**PA2581, Lipoprotein, Pseudomonas aeruginosa [Q9I0Q5]**

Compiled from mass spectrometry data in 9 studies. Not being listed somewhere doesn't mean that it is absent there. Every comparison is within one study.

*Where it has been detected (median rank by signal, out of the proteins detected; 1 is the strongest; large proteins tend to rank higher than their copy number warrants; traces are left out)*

- cultured cells (Pseudomonas aeruginosa with Pseudomonas phage WCHPA-P1) | no. 940 of 3400 (1 study)
- cultured cells | no. 1100 of 3500 (6 studies, 980 to 1300)
- cultured cells (Pseudomonas aeruginosa with Pseudomonas phage phiKZ) | no. 1500 of 3300 (1 study)
- intracellular in epithelial cells (Pseudomonas aeruginosa with Homo sapiens) | no. 2900 of 4200 (1 study)

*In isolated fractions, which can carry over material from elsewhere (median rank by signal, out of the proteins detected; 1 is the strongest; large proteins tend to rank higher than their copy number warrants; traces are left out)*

- cultured cells, extracellular vesicles | no. 290 of 1200 (1 study)

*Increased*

- carbenicillin (4 h) vs untreated 4 h control [Pseudomonas aeruginosa clinical isolate LESB58 grown in cation-adjusted Mueller-Hinton broth]: 5.5-fold (n=4)
- carbenicillin (4 h) vs untreated 4 h control [Pseudomonas aeruginosa clinical isolate LESlike1 grown in cation-adjusted Mueller-Hinton broth]: 3.2-fold (n=4)